== Probable biotin sulfoxide reductase BisC (BDS reductase) (BSO reductase) (bisC), Mycobacterium tuberculosis ==

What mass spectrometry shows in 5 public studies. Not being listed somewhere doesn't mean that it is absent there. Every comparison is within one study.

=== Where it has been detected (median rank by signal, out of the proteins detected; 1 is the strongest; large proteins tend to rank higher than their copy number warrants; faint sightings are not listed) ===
  cultured cells | rank 210 of 2300 (4 studies, 49 to 1400)

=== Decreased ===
  corramycin (0.125x MIC, 5 d) vs DMSO, in Mycobacterium tuberculosis H37Ra cells grown in 7H9 medium with OADC: 1.8x (n=4)
  acid stress pH 4.5 vs pH 6.5, in cell lysate of Mycobacterium tuberculosis clinical isolate S169 cultures: 2.1x (n=3)